CKB (Creatine kinase B-type), Equus caballus

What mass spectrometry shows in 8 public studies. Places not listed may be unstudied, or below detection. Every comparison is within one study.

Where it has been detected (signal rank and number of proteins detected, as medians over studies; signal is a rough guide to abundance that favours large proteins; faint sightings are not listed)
• left atrium: rank 75 of 3100 (3 studies, 35 to 190)
• left ventricle: rank 120 of 3600 (2 studies, 36 to 200)
• endometrium: rank 120 of 2000 (1 study)
• seminal plasma: rank 62 of 550 (1 study)
• right atrium: rank 180 of 3900 (2 studies, 79 to 290)
• right ventricle: rank 280 of 4600 (1 study)
• synovial fluid: rank 120 of 670 (1 study)
• uterine fluid: rank 190 of 360 (1 study)
• yolk sac fluid: rank 380 of 660 (1 study)
• deep digital flexor tendon: rank 1100 of 3900 (1 study)
• superficial digital flexor tendon: rank 1300 of 4600 (1 study)
• common digital extensor tendon: rank 1300 of 3800 (1 study)